# CB5LP Cytochrome B5-like protein in Arabidopsis thaliana [O22704]

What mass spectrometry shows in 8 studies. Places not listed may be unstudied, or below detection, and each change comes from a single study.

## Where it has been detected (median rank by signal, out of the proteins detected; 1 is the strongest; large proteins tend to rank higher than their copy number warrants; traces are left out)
seedling  #2600 of 5400 (3 studies, 2000 to 3300)
cell suspension culture  #2500 of 4800 (1 study)
root  #4000 of 7300 (2 studies, 3900 to 4200)
whole plant  #4500 of 8400 (2 studies, 4400 to 4600)

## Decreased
Cvi-0 vs Col-0, imbibed seeds, polysomal fraction, in seeds of Arabidopsis thaliana accession Cvi-0 vs seeds of Arabidopsis thaliana accession Col-0: 12-fold (n=3)
carbon starvation vs control with carbon, in Arabidopsis thaliana Col-0 plants: 2.6-fold (n=4)
carbon starvation vs control with carbon, in atg5 knockout, in Arabidopsis thaliana plants: 1.8-fold (n=4)
carbon starvation vs control with carbon, in atg7 knockout, in Arabidopsis thaliana plants: 1.9-fold (n=4)
nitrogen starvation vs control with nitrogen, in atg7 knockout, in Arabidopsis thaliana plants: 1.7-fold (n=4)
carbon starvation vs control with carbon, in atg8 nine-gene mutant, in Arabidopsis thaliana plants: 1.9-fold (n=4)